**TGGT1_219750 – Putative cytochrome c, Toxoplasma gondii**

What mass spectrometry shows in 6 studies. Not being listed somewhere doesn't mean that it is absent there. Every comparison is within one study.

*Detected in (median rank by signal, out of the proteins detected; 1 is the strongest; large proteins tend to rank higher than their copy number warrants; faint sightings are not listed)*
tachyzoites [#280 of 4400 (3 studies, 250 to 460)]
cultured cells [#280 of 2600 (1 study)]

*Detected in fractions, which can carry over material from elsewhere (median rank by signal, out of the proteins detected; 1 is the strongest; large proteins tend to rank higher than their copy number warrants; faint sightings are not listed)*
tachyzoites, secreted proteins [#170 of 610 (1 study)]

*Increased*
Toxoplasma gondii infection vs uninfected, in cultured human cells: quantified only in infected (n=6)